Lipids detected in right ventricle of newborn sheep (Ovis aries), negative-ion mode

Lipids were extracted from right ventricle tissue of untreated newborn lambs and profiled by liquid chromatography–mass spectrometry in negative-ion mode. The lambs serve as controls in a study of how raised maternal cortisol in late gestation affects the developing heart.

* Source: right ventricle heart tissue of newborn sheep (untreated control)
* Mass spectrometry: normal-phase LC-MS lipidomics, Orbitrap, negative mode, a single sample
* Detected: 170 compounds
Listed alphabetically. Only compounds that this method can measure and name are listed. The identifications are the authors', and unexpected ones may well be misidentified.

* Cer 18:1;O2/16:0
* Cer 18:1;O2/18:0
* Cer 18:1;O2/24:0
* Cer 18:1;O2/24:1
* CL 16:1_18:1_18:1_18:1
* CL 16:1_18:1_18:1_18:2
* CL 16:1_18:1_18:1_20:1
* CL 16:1_18:1_18:2_18:2
* CL 18:0_18:0_18:1_20:2
* CL 18:1_18:1_18:1_18:1
* CL 18:1_18:1_18:1_18:2
* CL 18:1_18:1_18:1_20:3
* CL 18:1_18:1_18:2_18:2
* CL 18:1_18:1_18:2_18:3
* LPC 16:0
* LPC 18:0
* LPC 18:1
* LPC P-16:0
* LPC P-18:1
* LPE 16:0
* LPE 18:0
* LPE 18:1
* LPE 20:3
* LPE 20:4
* LPE P-16:0
* LPE P-18:0
* LPE P-18:1
* PA 22:3_22:3
* PC 14:0_14:0
* PC 14:0_16:0
* PC 16:0_16:1
* PC 16:0_17:1
* PC 16:0_18:1
* PC 16:0_18:2
* PC 16:0_18:3
* PC 16:0_20:3
* PC 16:0_20:4
* PC 16:0_20:5
* PC 16:0_22:3
* PC 16:0_22:6
* PC 16:1_16:1
* PC 17:0_18:1
* PC 17:1_18:1
* PC 18:0_18:1
* PC 18:0_20:3
* PC 18:0_20:4
* PC 18:0_22:4
* PC 18:0_22:5
* PC 18:0_22:6
* PC 18:1_18:1
* PC 18:1_18:2
* PC 18:1_20:1
* PC 18:1_20:3
* PC 18:1_20:4
* PC 18:1_20:5
* PC 18:1_22:5
* PC 18:1_22:6
* PC 18:3_18:3
* PC O-16:0/16:0
* PC O-16:0/20:3
* PC O-16:0/22:4
* PC O-16:1/16:1
* PC O-16:1/18:1
* PC O-16:1/18:2
* PC O-16:1/18:3
* PC O-16:1/20:3
* PC O-16:1/20:4
* PC O-16:1/20:5
* PC O-16:1/22:4
* PC O-16:1/22:6
* PC O-18:0/20:4
* PC O-18:1/18:1
* PC O-18:1/20:4
* PC P-18:0/16:0
* PC P-18:1/16:1
* PC P-18:1/20:4
* PE 16:0_20:3
* PE 16:0_22:6
* PE 16:1_17:0
* PE 16:1_18:0
* PE 16:1_18:1
* PE 17:0_18:1
* PE 17:0_20:4
* PE 17:1_17:1
* PE 17:1_18:1
* PE 18:0_18:1
* PE 18:0_20:2
* PE 18:0_20:3
* PE 18:0_20:4
* PE 18:0_20:5
* PE 18:0_22:3
* PE 18:0_22:4
* PE 18:0_22:5
* PE 18:0_22:6
* PE 18:1_18:2
* PE 18:1_20:1
* PE 18:1_20:4
* PE 18:1_22:6
* PE 18:2_18:2
* PE 18:2_20:4
* PE O-16:0/18:1
* PE P-16:0/16:0
* PE P-16:0/16:1
* PE P-16:0/17:1
* PE P-16:0/18:1
* PE P-16:0/18:3
* PE P-16:0/20:3
* PE P-16:0/20:4
* PE P-16:0/20:5
* PE P-16:0/22:1
* PE P-16:0/22:3
* PE P-16:0/22:5
* PE P-16:0/22:6
* PE P-18:0/18:1
* PE P-18:0/20:3
* PE P-18:0/20:4
* PE P-18:0/22:5
* PE P-18:0/22:6
* PE P-18:1/17:0
* PE P-18:1/18:1
* PE P-18:1/20:3
* PE P-18:1/20:4
* PE P-18:1/20:5
* PE P-18:1/22:5
* PE P-18:1/22:6
* PG 12:0_14:0
* PG 16:0_18:1
* PG 18:0_18:1
* PG 18:1_18:1
* PI 16:0_18:1
* PI 16:0_20:3
* PI 16:0_20:4
* PI 18:0_18:1
* PI 18:0_18:2
* PI 18:0_18:3
* PI 18:0_20:3
* PI 18:0_20:4
* PI 18:0_20:5
* PI 18:1_20:4
* PS 18:0_18:1
* PS 18:1_18:1
* PS O-18:0/17:0
* PS O-20:0/20:3
* PS O-20:0/20:4
* PS P-16:0/20:3
* PS P-16:0/22:3
* PS P-16:0/22:4
* PS P-16:1(1Z)_22:5
* PS P-16:2(1Z)_22:5
* PS P-16:2(1Z)_22:6
* PS P-18:1(1Z)_20:4
* PS P-18:2(1Z)_20:4
* PS P-20:1(1Z)_20:4
* SM 14:1;O2/18:1
* SM 18:1;O2/16:0
* SM 18:1;O2/16:1
* SM 18:1;O2/18:1
* SM 18:1;O2/24:1
* SM 20:1;O2/16:0
* SM 20:1;O2/18:0
* SM 22:0;O2/20:3
* SM 33:1
* SM 34:0
* SM 38:2
* SM 40:1
* SM 40:2
* SM 41:1
* SM 41:2
* SM 42:1
* SM 42:2

Entries are listed alphabetically, so their order says nothing about abundance. Tetra-acyl cardiolipins rich in oleate and linoleate are detected, consistent with mitochondria-dense heart muscle. Many PE plasmalogens with arachidonic or docosahexaenoic chains appear, a class typical of cardiac membranes.